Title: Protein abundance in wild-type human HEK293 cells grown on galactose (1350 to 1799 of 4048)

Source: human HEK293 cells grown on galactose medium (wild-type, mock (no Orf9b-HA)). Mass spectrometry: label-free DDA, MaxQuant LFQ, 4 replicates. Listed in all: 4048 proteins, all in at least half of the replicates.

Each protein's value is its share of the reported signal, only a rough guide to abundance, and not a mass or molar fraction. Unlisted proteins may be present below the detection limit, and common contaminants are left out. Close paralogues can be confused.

BTF3L4, Transcription factor BTF3 homolog 4: 0.015%
TSN, Translin: 0.015%
TMEM165, Putative divalent cation/proton antiporter TMEM165: 0.015%
SRP68, Signal recognition particle subunit SRP68: 0.015%
RRP9, U3 small nucleolar RNA-interacting protein 2: 0.015%
LAMTOR1, Ragulator complex protein LAMTOR1: 0.015%
DCTN1, Dynactin subunit 1: 0.015%
JUP, Junction plakoglobin: 0.015%
TXNDC17, Thioredoxin domain-containing protein 17: 0.015%
DNAJC3, DnaJ homolog subfamily C member 3: 0.014%
ROMO1, Reactive oxygen species modulator 1: 0.014%
EIF3D, Eukaryotic translation initiation factor 3 subunit D: 0.014%
DNTTIP2, Deoxynucleotidyltransferase terminal-interacting protein 2: 0.014%
G6PD, Glucose-6-phosphate 1-dehydrogenase: 0.014%
MCCC2, Methylcrotonoyl-CoA carboxylase beta chain, mitochondrial: 0.014%
VARS1, Valine--tRNA ligase: 0.014%
CLPB, Mitochondrial disaggregase: 0.014%
P3H1, Prolyl 3-hydroxylase 1: 0.014%
NADK2, NAD kinase 2, mitochondrial: 0.014%
MCFD2, Multiple coagulation factor deficiency protein 2: 0.014%
AKR1A1, Aldo-keto reductase family 1 member A1: 0.014%
GNG12, Guanine nucleotide-binding protein G(I)/G(S)/G(O) subunit gamma-12: 0.014%
ACOT13, Acyl-coenzyme A thioesterase 13: 0.014%
MRPL13, Large ribosomal subunit protein uL13m: 0.014%
MPDU1, Mannose-P-dolichol utilization defect 1 protein: 0.014%
GLOD4, Glyoxalase domain-containing protein 4: 0.014%
CTBP2, C-terminal-binding protein 2: 0.014%
LSM6, U6 snRNA-associated Sm-like protein LSm6: 0.014%
YTHDC1, YTH domain-containing protein 1: 0.014%
EDF1, Endothelial differentiation-related factor 1: 0.014%
NUP98, Nuclear pore complex protein Nup98-Nup96: 0.014%
CPSF7, Cleavage and polyadenylation specificity factor subunit 7: 0.014%
MAVS, Mitochondrial antiviral-signaling protein: 0.014%
VAMP3, Vesicle-associated membrane protein 3: 0.014%
CEBPZ, CCAAT/enhancer-binding protein zeta: 0.014%
CCDC71L, Coiled-coil domain-containing protein 71L: 0.014%
PFAS, Phosphoribosylformylglycinamidine synthase: 0.014%
CAT, Catalase: 0.014%
RHOT2, Mitochondrial Rho GTPase 2: 0.014%
MYCBP, c-Myc-binding protein: 0.014%
CARHSP1, Calcium-regulated heat-stable protein 1: 0.014%
ACSS1, Acetyl-coenzyme A synthetase 2-like, mitochondrial: 0.014%
GADD45GIP1, Large ribosomal subunit protein mL64: 0.014%
ADPGK, ADP-dependent glucokinase: 0.014%
SUCLG2, Succinate--CoA ligase [GDP-forming] subunit beta, mitochondrial: 0.014%
PSMC5, 26S proteasome regulatory subunit 8: 0.014%
CELF2, CUGBP Elav-like family member 2: 0.014%
RAE1, mRNA export factor RAE1: 0.014%
OPA1, Dynamin-like GTPase OPA1, mitochondrial: 0.014%
PHF6, PHD finger protein 6: 0.014%
RCL1, RNA 3'-terminal phosphate cyclase-like protein: 0.014%
BMS1, Ribosome biogenesis protein BMS1 homolog: 0.014%
XRCC1, DNA repair protein XRCC1: 0.014%
MRPS18B, Small ribosomal subunit protein mS40: 0.014%
PFDN2, Prefoldin subunit 2: 0.014%
NAA50, N-alpha-acetyltransferase 50: 0.014%
MRPL22, Large ribosomal subunit protein uL22m: 0.014%
NSFL1C, NSFL1 cofactor p47: 0.014%
PFDN5, Prefoldin subunit 5: 0.014%
MRPS30, Large ribosomal subunit protein mL65: 0.014%
MICOS10, MICOS complex subunit MIC10: 0.014%
RFC4, Replication factor C subunit 4: 0.014%
CMC2, COX assembly mitochondrial protein 2 homolog: 0.014%
NPEPPS, Puromycin-sensitive aminopeptidase: 0.014%
ALDH6A1, Methylmalonate-semialdehyde/malonate-semialdehyde dehydrogenase [acylating], mitochondrial: 0.014%
ADK, Adenosine kinase: 0.014%
ARPC5, Actin-related protein 2/3 complex subunit 5: 0.014%
GALNT2, Polypeptide N-acetylgalactosaminyltransferase 2: 0.014%
GNAI3, Guanine nucleotide-binding protein G(i) subunit alpha-3: 0.014%
DOLPP1, Dolichyldiphosphatase 1: 0.014%
SMARCE1, SWI/SNF-related matrix-associated actin-dependent regulator of chromatin subfamily E member 1: 0.014%
RAB18, Ras-related protein Rab-18: 0.014%
ACAD9, Complex I assembly factor ACAD9, mitochondrial: 0.014%
ANAPC2, Anaphase-promoting complex subunit 2: 0.014%
RBM15, RNA-binding protein 15: 0.014%
ADSS2, Adenylosuccinate synthetase isozyme 2: 0.014%
POLRMT, DNA-directed RNA polymerase, mitochondrial: 0.014%
UBE2G2, Ubiquitin-conjugating enzyme E2 G2: 0.014%
GYS1, Glycogen [starch] synthase, muscle: 0.014%
PSMC2, 26S proteasome regulatory subunit 7: 0.014%
BCAT2, Branched-chain-amino-acid aminotransferase, mitochondrial: 0.014%
FLOT1, Flotillin-1: 0.014%
NCSTN, Nicastrin: 0.014%
SDF2L1, Stromal cell-derived factor 2-like protein 1: 0.014%
SNAP23, Synaptosomal-associated protein 23: 0.014%
LRRC47, Leucine-rich repeat-containing protein 47: 0.014%
ACBD3, Golgi resident protein GCP60: 0.014%
ABT1, Activator of basal transcription 1: 0.014%
NUP58, Nucleoporin p58/p45: 0.014%
ANXA6, Annexin A6: 0.014%
MGST3, Glutathione S-transferase 3, mitochondrial: 0.014%
HMGCS1, Hydroxymethylglutaryl-CoA synthase, cytoplasmic: 0.014%
POLR2D, DNA-directed RNA polymerase II subunit RPB4: 0.014%
NXF1, Nuclear RNA export factor 1: 0.014%
NUP35, Nucleoporin NUP35: 0.014%
PAK1IP1, p21-activated protein kinase-interacting protein 1: 0.013%
DNAJC11, DnaJ homolog subfamily C member 11: 0.013%
PQBP1, Polyglutamine-binding protein 1: 0.013%
EIF4A2, Eukaryotic initiation factor 4A-II: 0.013%
MCM6, DNA replication licensing factor MCM6: 0.013%
NCLN, BOS complex subunit NCLN: 0.013%
MAK16, Protein MAK16 homolog: 0.013%
CD9, CD9 antigen: 0.013%
SMC1B, Structural maintenance of chromosomes protein 1B: 0.013%
PSMD1, 26S proteasome non-ATPase regulatory subunit 1: 0.013%
UBE2V1, Ubiquitin-conjugating enzyme E2 variant 1: 0.013%
SDHC, Succinate dehydrogenase cytochrome b560 subunit, mitochondrial: 0.013%
ARPC3, Actin-related protein 2/3 complex subunit 3: 0.013%
DDX46, Probable ATP-dependent RNA helicase DDX46: 0.013%
RRP7A, Ribosomal RNA-processing protein 7 homolog A: 0.013%
CADM1, Cell adhesion molecule 1: 0.013%
EIF4E, Eukaryotic translation initiation factor 4E: 0.013%
GFM1, Elongation factor G, mitochondrial: 0.013%
DCUN1D5, DCN1-like protein 5: 0.013%
RDH11, Retinol dehydrogenase 11: 0.013%
REXO4, RNA exonuclease 4: 0.013%
PPP1CA, Serine/threonine-protein phosphatase PP1-alpha catalytic subunit: 0.013%
SRRM1, Serine/arginine repetitive matrix protein 1: 0.013%
HIBADH, 3-hydroxyisobutyrate dehydrogenase, mitochondrial: 0.013%
CSTF1, Cleavage stimulation factor subunit 1: 0.013%
LARS2, Leucine--tRNA ligase, mitochondrial: 0.013%
MFF, Mitochondrial fission factor: 0.013%
UQCC2, Ubiquinol-cytochrome c reductase complex assembly factor 2: 0.013%
MRE11, Double-strand break repair protein MRE11: 0.013%
FAR1, Fatty acyl-CoA reductase 1: 0.013%
CLIC4, Chloride intracellular channel protein 4: 0.013%
CDKN2A, Cyclin-dependent kinase inhibitor 2A: 0.013%
TM9SF4, Transmembrane 9 superfamily member 4: 0.013%
CMC4, Cx9C motif-containing protein 4: 0.013%
VBP1, Prefoldin subunit 3: 0.013%
PSMC6, 26S proteasome regulatory subunit 10B: 0.013%
MCM4, DNA replication licensing factor MCM4: 0.013%
MCM5, DNA replication licensing factor MCM5: 0.013%
YME1L1, ATP-dependent zinc metalloprotease YME1L1: 0.013%
GNG5, Guanine nucleotide-binding protein G(I)/G(S)/G(O) subunit gamma-5: 0.013%
TOR1AIP1, Torsin-1A-interacting protein 1: 0.013%
SEH1L, Nucleoporin SEH1: 0.013%
MMUT, Methylmalonyl-CoA mutase, mitochondrial: 0.013%
EIF3E, Eukaryotic translation initiation factor 3 subunit E: 0.013%
COG7, Conserved oligomeric Golgi complex subunit 7: 0.013%
SUPV3L1, ATP-dependent RNA helicase SUPV3L1, mitochondrial: 0.013%
RAB35, Ras-related protein Rab-35: 0.013%
MAD2L1, Mitotic spindle assembly checkpoint protein MAD2A: 0.013%
MRPL17, Large ribosomal subunit protein bL17m: 0.013%
SRM, Spermidine synthase: 0.013%
MRPS26, Small ribosomal subunit protein mS26: 0.013%
EPB41L3, Band 4.1-like protein 3: 0.013%
NRAS, GTPase NRas: 0.013%
TPX2, Targeting protein for Xklp2: 0.013%
FIP1L1, Pre-mRNA 3'-end-processing factor FIP1: 0.013%
BAZ1A, Bromodomain adjacent to zinc finger domain protein 1A: 0.013%
MRPL57, Large ribosomal subunit protein mL63: 0.013%
HIGD2A, HIG1 domain family member 2A, mitochondrial: 0.013%
CTSC, Dipeptidyl peptidase 1: 0.013%
NGDN, Neuroguidin: 0.013%
CHAF1B, Chromatin assembly factor 1 subunit B: 0.013%
RPA3, Replication protein A 14 kDa subunit: 0.013%
CNPY3, Protein canopy homolog 3: 0.013%
ACAD11, Acyl-CoA dehydrogenase family member 11: 0.013%
RBM25, RNA-binding protein 25: 0.013%
ZC3H11A, Zinc finger CCCH domain-containing protein 11A: 0.013%
THOC6, THO complex subunit 6: 0.013%
TCERG1, Transcription elongation regulator 1: 0.013%
PHF3, PHD finger protein 3: 0.013%
UTP6, U3 small nucleolar RNA-associated protein 6 homolog: 0.013%
THOC2, THO complex subunit 2: 0.013%
NUP153, Nuclear pore complex protein Nup153: 0.013%
SNCA, Alpha-synuclein: 0.013%
IPO7, Importin-7: 0.013%
TXNL1, Thioredoxin-like protein 1: 0.013%
HDGFL2, Hepatoma-derived growth factor-related protein 2: 0.013%
NUDT5, ADP-sugar pyrophosphatase: 0.013%
PSMD6, 26S proteasome non-ATPase regulatory subunit 6: 0.013%
TMEM41B, Transmembrane protein 41B: 0.013%
CDK5RAP3, CDK5 regulatory subunit-associated protein 3: 0.013%
MRPS11, Small ribosomal subunit protein uS11m: 0.013%
NUP37, Nucleoporin Nup37: 0.012%
THEM6, Protein THEM6: 0.012%
METAP2, Methionine aminopeptidase 2: 0.012%
SCD, Stearoyl-CoA desaturase: 0.012%
RFC3, Replication factor C subunit 3: 0.012%
MRPL9, Large ribosomal subunit protein bL9m: 0.012%
IQGAP1, Ras GTPase-activating-like protein IQGAP1: 0.012%
DCTN2, Dynactin subunit 2: 0.012%
GNA11, Guanine nucleotide-binding protein subunit alpha-11: 0.012%
GRHPR, Glyoxylate reductase/hydroxypyruvate reductase: 0.012%
MCAT, Malonyl-CoA-acyl carrier protein transacylase, mitochondrial: 0.012%
DPM3, Dolichol-phosphate mannosyltransferase subunit 3: 0.012%
ENSA, Alpha-endosulfine: 0.012%
SRSF11, Serine/arginine-rich splicing factor 11: 0.012%
CRELD2, Protein disulfide isomerase CRELD2: 0.012%
MTX1, Metaxin-1: 0.012%
PSMD14, 26S proteasome non-ATPase regulatory subunit 14: 0.012%
POLE3, DNA polymerase epsilon subunit 3: 0.012%
SEC61G, Protein transport protein Sec61 subunit gamma: 0.012%
CNP, 2',3'-cyclic-nucleotide 3'-phosphodiesterase: 0.012%
CAD, Multifunctional protein CAD: 0.012%
NVL, Nuclear valosin-containing protein-like: 0.012%
SGTA, Small glutamine-rich tetratricopeptide repeat-containing protein alpha: 0.012%
PPHLN1, Periphilin-1: 0.012%
NANS, N-acetylneuraminate-9-phosphate synthase: 0.012%
AKR7A2, Aflatoxin B1 aldehyde reductase member 2: 0.012%
ACACA, Acetyl-CoA carboxylase 1: 0.012%
MRPL41, Large ribosomal subunit protein mL41: 0.012%
LARP1, La-related protein 1: 0.012%
AAAS, Aladin: 0.012%
RFC2, Replication factor C subunit 2: 0.012%
DEGS1, Sphingolipid delta(4)-desaturase DES1: 0.012%
PDS5A, Sister chromatid cohesion protein PDS5 homolog A: 0.012%
NUP107, Nuclear pore complex protein Nup107: 0.012%
PRKAR1A, cAMP-dependent protein kinase type I-alpha regulatory subunit: 0.012%
SCAF4, SR-related and CTD-associated factor 4: 0.012%
MPC2, Mitochondrial pyruvate carrier 2: 0.012%
FAHD1, Oxaloacetate tautomerase FAHD1, mitochondrial: 0.012%
VPS35, Vacuolar protein sorting-associated protein 35: 0.012%
GPATCH4, G patch domain-containing protein 4: 0.012%
DENR, Density-regulated protein: 0.012%
TXNRD1, Thioredoxin reductase 1, cytoplasmic: 0.012%
SEPTIN2, Septin-2: 0.012%
EXOSC7, Exosome complex component RRP42: 0.012%
FADS2, Acyl-CoA 6-desaturase: 0.012%
CD151, CD151 antigen: 0.012%
ETF1, Eukaryotic peptide chain release factor subunit 1: 0.012%
ALDH4A1, Delta-1-pyrroline-5-carboxylate dehydrogenase, mitochondrial: 0.012%
BUD31, Protein BUD31 homolog: 0.012%
PSMD12, 26S proteasome non-ATPase regulatory subunit 12: 0.012%
CYFIP2, Cytoplasmic FMR1-interacting protein 2: 0.012%
QARS1, Glutamine--tRNA ligase: 0.012%
LEMD2, LEM domain-containing protein 2: 0.012%
SRPK1, SRSF protein kinase 1: 0.012%
SEC62, Translocation protein SEC62: 0.012%
DIMT1, Dimethyladenosine transferase: 0.012%
ENY2, Transcription and mRNA export factor ENY2: 0.012%
SYMPK, Symplekin: 0.012%
HARS2, Histidine--tRNA ligase, mitochondrial: 0.012%
CLINT1, Clathrin interactor 1: 0.012%
PSMD3, 26S proteasome non-ATPase regulatory subunit 3: 0.012%
COX7A2L, Cytochrome c oxidase subunit 7A2-like, mitochondrial: 0.012%
POGLUT3, Protein O-glucosyltransferase 3: 0.012%
JPT2, Jupiter microtubule associated homolog 2: 0.012%
CD63, CD63 antigen: 0.012%
PPP1R10, Serine/threonine-protein phosphatase 1 regulatory subunit 10: 0.012%
TOMM7, Mitochondrial import receptor subunit TOM7 homolog: 0.012%
MIA3, Transport and Golgi organization protein 1 homolog: 0.012%
REEP2, Receptor expression-enhancing protein 2: 0.012%
ATP1B1, Sodium/potassium-transporting ATPase subunit beta-1: 0.012%
MRPS33, Small ribosomal subunit protein mS33: 0.012%
MBD3, Methyl-CpG-binding domain protein 3: 0.012%
MRPS18A, Large ribosomal subunit protein mL66: 0.012%
NUP43, Nucleoporin Nup43: 0.012%
EPHB4, Ephrin type-B receptor 4: 0.012%
SLC7A5, Large neutral amino acids transporter small subunit 1: 0.012%
LSM14A, Protein LSM14 homolog A: 0.012%
NPTN, Neuroplastin: 0.012%
ELMOD2, ELMO domain-containing protein 2: 0.012%
MRPL24, Large ribosomal subunit protein uL24m: 0.012%
COPG2, Coatomer subunit gamma-2: 0.012%
TMX3, Protein disulfide-isomerase TMX3: 0.012%
NUP214, Nuclear pore complex protein Nup214: 0.012%
MRPL40, Large ribosomal subunit protein mL40: 0.012%
CTNND1, Catenin delta-1: 0.012%
DAD1, Dolichyl-diphosphooligosaccharide--protein glycosyltransferase subunit DAD1: 0.012%
PRPF31, U4/U6 small nuclear ribonucleoprotein Prp31: 0.012%
TOMM5, Mitochondrial import receptor subunit TOM5 homolog: 0.012%
CKAP5, Cytoskeleton-associated protein 5: 0.012%
GDI1, Rab GDP dissociation inhibitor alpha: 0.012%
SNX3, Sorting nexin-3: 0.012%
RBFOX2/RBFOX1, RNA binding protein fox-1 homolog 2: 0.012%
ACAA1, 3-ketoacyl-CoA thiolase, peroxisomal: 0.012%
DCAF13, DDB1- and CUL4-associated factor 13: 0.012%
CHMP4B, Charged multivesicular body protein 4b: 0.012%
KRI1, Protein KRI1 homolog: 0.012%
YLPM1, YLP motif-containing protein 1: 0.012%
MSN, Moesin: 0.012%
TTLL12, Tubulin--tyrosine ligase-like protein 12: 0.012%
RFC5, Replication factor C subunit 5: 0.012%
SMNDC1, Survival of motor neuron-related-splicing factor 30: 0.012%
PDS5B, Sister chromatid cohesion protein PDS5 homolog B: 0.011%
FARSA, Phenylalanine--tRNA ligase alpha subunit: 0.011%
PRKAR2A, cAMP-dependent protein kinase type II-alpha regulatory subunit: 0.011%
AP2M1, AP-2 complex subunit mu: 0.011%
KNOP1, Lysine-rich nucleolar protein 1: 0.011%
ABCB10, ATP-binding cassette sub-family B member 10, mitochondrial: 0.011%
CPT2, Carnitine O-palmitoyltransferase 2, mitochondrial: 0.011%
CLGN, Calmegin: 0.011%
PAM16, Mitochondrial import inner membrane translocase subunit TIM16: 0.011%
EMC7, Endoplasmic reticulum membrane protein complex subunit 7: 0.011%
MAGT1, Dolichyl-diphosphooligosaccharide--protein glycosyltransferase subunit MAGT1: 0.011%
HMOX2, Heme oxygenase 2: 0.011%
RBM42, RNA-binding protein 42: 0.011%
IBA57, Iron-sulfur cluster assembly factor IBA57, mitochondrial: 0.011%
USP39, Ubiquitin carboxyl-terminal hydrolase 39: 0.011%
PFDN1, Prefoldin subunit 1: 0.011%
WDR1, WD repeat-containing protein 1: 0.011%
RRBP1, Ribosome-binding protein 1: 0.011%
HARS1, Histidine--tRNA ligase, cytoplasmic: 0.011%
DNAJC7, DnaJ homolog subfamily C member 7: 0.011%
AUP1, Lipid droplet-regulating VLDL assembly factor AUP1: 0.011%
NOL12, Nucleolar protein 12: 0.011%
GCDH, Glutaryl-CoA dehydrogenase, mitochondrial: 0.011%
COA7, Cytochrome c oxidase assembly factor 7: 0.011%
NME3, Nucleoside diphosphate kinase 3: 0.011%
RNH1, Ribonuclease inhibitor: 0.011%
OLA1, Obg-like ATPase 1: 0.011%
CTNNBL1, Beta-catenin-like protein 1: 0.011%
THOC3, THO complex subunit 3: 0.011%
ARL6IP5, PRA1 family protein 3: 0.011%
GET3, ATPase GET3: 0.011%
CPD, Carboxypeptidase D: 0.011%
ASPH, Aspartyl/asparaginyl beta-hydroxylase: 0.011%
DNAJA3, DnaJ homolog subfamily A member 3, mitochondrial: 0.011%
ALG5, Dolichyl-phosphate beta-glucosyltransferase: 0.011%
PDLIM1, PDZ and LIM domain protein 1: 0.011%
MRPL15, Large ribosomal subunit protein uL15m: 0.011%
CHID1, Chitinase domain-containing protein 1: 0.011%
TSR1, Pre-rRNA-processing protein TSR1 homolog: 0.011%
DIAPH1, Protein diaphanous homolog 1: 0.011%
PDCD6IP, Programmed cell death 6-interacting protein: 0.011%
UBXN4, UBX domain-containing protein 4: 0.011%
NSF, Vesicle-fusing ATPase: 0.011%
SCRIB, Protein scribble homolog: 0.011%
BLVRB, Flavin reductase (NADPH): 0.011%
LSM4, U6 snRNA-associated Sm-like protein LSm4: 0.011%
FAM162A, Protein FAM162A: 0.011%
MRPS10, Small ribosomal subunit protein uS10m: 0.011%
POLR2H, DNA-directed RNA polymerases I, II, and III subunit RPABC3: 0.011%
DHRS7, Dehydrogenase/reductase SDR family member 7: 0.011%
ZNF687, Zinc finger protein 687: 0.011%
PYCR1, Pyrroline-5-carboxylate reductase 1, mitochondrial: 0.011%
DPYSL2, Dihydropyrimidinase-related protein 2: 0.011%
POLR1A, DNA-directed RNA polymerase I subunit RPA1: 0.011%
COPA, Coatomer subunit alpha: 0.011%
CPSF2, Cleavage and polyadenylation specificity factor subunit 2: 0.011%
MBLAC2, Acyl-coenzyme A thioesterase MBLAC2: 0.011%
TMTC3, Protein O-mannosyl-transferase TMTC3: 0.011%
CMC1, COX assembly mitochondrial protein homolog: 0.011%
PNO1, RNA-binding protein PNO1: 0.011%
CTNNA1, Catenin alpha-1: 0.011%
PGM2, Phosphopentomutase: 0.011%
ABCF1, ATP-binding cassette sub-family F member 1: 0.011%
CMAS, N-acylneuraminate cytidylyltransferase: 0.011%
GORASP2, Golgi reassembly-stacking protein 2: 0.011%
COPB2, Coatomer subunit beta': 0.011%
DNMT1, DNA (cytosine-5)-methyltransferase 1: 0.011%
MAP4K4/MINK1/TNIK, Mitogen-activated protein kinase kinase kinase kinase 4: 0.011%
DBT, Lipoamide acyltransferase component of branched-chain alpha-keto acid dehydrogenase complex, mitochondrial: 0.011%
REEP4, Receptor expression-enhancing protein 4: 0.011%
FAM98B, Protein FAM98B: 0.011%
DHX37, Probable ATP-dependent RNA helicase DHX37: 0.011%
ATPAF1, ATP synthase mitochondrial F1 complex assembly factor 1: 0.011%
MRPL32, Large ribosomal subunit protein bL32m: 0.011%
SUPT4H1, Transcription elongation factor SPT4: 0.011%
BZW1, eIF5-mimic protein 2: 0.011%
BCKDHB, 2-oxoisovalerate dehydrogenase subunit beta, mitochondrial: 0.011%
AP2A1, AP-2 complex subunit alpha-1: 0.011%
TJP1, Tight junction protein 1: 0.011%
KPNA4, Importin subunit alpha-3: 0.011%
RRP8, Ribosomal RNA-processing protein 8: 0.011%
DCTPP1, dCTP pyrophosphatase 1: 0.011%
TSPYL1, Testis-specific Y-encoded-like protein 1: 0.011%
RAP2C, Ras-related protein Rap-2c: 0.011%
EXOSC1, Exosome complex component CSL4: 0.011%
CPNE3, Copine-3: 0.011%
UTP11, Probable U3 small nucleolar RNA-associated protein 11: 0.011%
MTPN, Myotrophin: 0.011%
RNF2, E3 ubiquitin-protein ligase RING2: 0.011%
ATP13A1, Endoplasmic reticulum transmembrane helix translocase: 0.011%
SPEN, Msx2-interacting protein: 0.011%
PSMF1, Proteasome inhibitor PI31 subunit: 0.011%
EIF5B, Eukaryotic translation initiation factor 5B: 0.011%
HACD2, Very-long-chain (3R)-3-hydroxyacyl-CoA dehydratase 2: 0.011%
MTERF4, Transcription termination factor 4, mitochondrial: 0.011%
MIPEP, Mitochondrial intermediate peptidase: 0.011%
WDR82, WD repeat-containing protein 82: 0.011%
PIN4, Peptidyl-prolyl cis-trans isomerase NIMA-interacting 4: 0.011%
PRKAG1, 5'-AMP-activated protein kinase subunit gamma-1: 0.011%
HELLS, Lymphoid-specific helicase: 0.011%
CYP51A1, Lanosterol 14-alpha demethylase: 0.011%
PCM1, Pericentriolar material 1 protein: 0.011%
PRPF38A, Pre-mRNA-splicing factor 38A: 0.011%
SDF4, 45 kDa calcium-binding protein: 0.011%
BCKDHA, 2-oxoisovalerate dehydrogenase subunit alpha, mitochondrial: 0.011%
MAIP1, m-AAA protease-interacting protein 1, mitochondrial: 0.011%
NCBP3, Nuclear cap-binding protein subunit 3: 0.011%
LSM7, U6 snRNA-associated Sm-like protein LSm7: 0.011%
DDX52, Probable ATP-dependent RNA helicase DDX52: 0.011%
AASS, Alpha-aminoadipic semialdehyde synthase, mitochondrial: 0.011%
TBL2, Transducin beta-like protein 2: 0.011%
GTPBP3, 5-taurinomethyluridine-[tRNA] synthase subunit GTPB3, mitochondrial: 0.011%
THOC1, THO complex subunit 1: 0.011%
HSDL2, Hydroxysteroid dehydrogenase-like protein 2: 0.011%
SEPTIN11, Septin-11: 0.011%
TNPO3, Transportin-3: 0.011%
WDR46, WD repeat-containing protein 46: 0.011%
NOL10, Nucleolar protein 10: 0.011%
BLMH, Bleomycin hydrolase: 0.011%
IK, Protein Red: 0.011%
DCTN3, Dynactin subunit 3: 0.011%
GSTP1, Glutathione S-transferase P: 0.011%
URB1, Nucleolar pre-ribosomal-associated protein 1: 0.011%
SFXN4, Sideroflexin-4: 0.011%
DHRS7B, Dehydrogenase/reductase SDR family member 7B: 0.01%
DCAKD, Dephospho-CoA kinase domain-containing protein: 0.01%
CUTA, Protein CutA: 0.01%
CSTF3, Cleavage stimulation factor subunit 3: 0.01%
PC, Pyruvate carboxylase, mitochondrial: 0.01%
CPSF1, Cleavage and polyadenylation specificity factor subunit 1: 0.01%
ALKBH5, RNA demethylase ALKBH5: 0.01%
ASS1, Argininosuccinate synthase: 0.01%
POLR2I, DNA-directed RNA polymerase II subunit RPB9: 0.01%
PSME1, Proteasome activator complex subunit 1: 0.01%
RPRD1B, Regulation of nuclear pre-mRNA domain-containing protein 1B: 0.01%
VMP1, Vacuole membrane protein 1: 0.01%
EMC2, ER membrane protein complex subunit 2: 0.01%
NDUFAF3, NADH dehydrogenase [ubiquinone] 1 alpha subcomplex assembly factor 3: 0.01%
PITPNB, Phosphatidylinositol transfer protein beta isoform: 0.01%
CHST14, Carbohydrate sulfotransferase 14: 0.01%
MRPS24, Small ribosomal subunit protein uS3m: 0.01%
PCNP, PEST proteolytic signal-containing nuclear protein: 0.01%
PDAP1, 28 kDa heat- and acid-stable phosphoprotein: 0.01%
POFUT1, GDP-fucose protein O-fucosyltransferase 1: 0.01%
ADD1, Alpha-adducin: 0.01%
GCN1, Stalled ribosome sensor GCN1: 0.01%
SEPTIN7, Septin-7: 0.01%
TOMM6, Mitochondrial import receptor subunit TOM6 homolog: 0.01%
SUPT6H, Transcription elongation factor SPT6: 0.01%
HEXA, Beta-hexosaminidase subunit alpha: 0.01%
USP14, Ubiquitin carboxyl-terminal hydrolase 14: 0.01%
TARS2, Threonine--tRNA ligase, mitochondrial: 0.01%
UFM1, Ubiquitin-fold modifier 1: 0.01%
XPNPEP3, Xaa-Pro aminopeptidase 3: 0.01%
DYNLRB1/DYNLRB2, Dynein light chain roadblock-type 1: 0.01%
SMC2, Structural maintenance of chromosomes protein 2: 0.01%
DYNC1I2, Cytoplasmic dynein 1 intermediate chain 2: 0.01%
TLN1, Talin-1: 0.01%
CTSB, Cathepsin B: 0.01%
VPS29, Vacuolar protein sorting-associated protein 29: 0.01%
CHCHD1, Small ribosomal subunit protein mS37: 0.01%
CLPTM1, Putative lipid scramblase CLPTM1: 0.01%
SYPL1, Synaptophysin-like protein 1: 0.01%
CHCHD5, Coiled-coil-helix-coiled-coil-helix domain-containing protein 5: 0.01%
EXOSC9, Exosome complex component RRP45: 0.01%
CMBL, Carboxymethylenebutenolidase homolog: 0.01%
PRRC2C, Protein PRRC2C: 0.01%
NDUFAF7, Protein arginine methyltransferase NDUFAF7, mitochondrial: 0.01%
MFN2, Mitofusin-2: 0.01%
POLR1E, DNA-directed RNA polymerase I subunit RPA49: 0.01%
SOAT1, Sterol O-acyltransferase 1: 0.01%
DNAJB1, DnaJ homolog subfamily B member 1: 0.01%
STX5, Syntaxin-5: 0.01%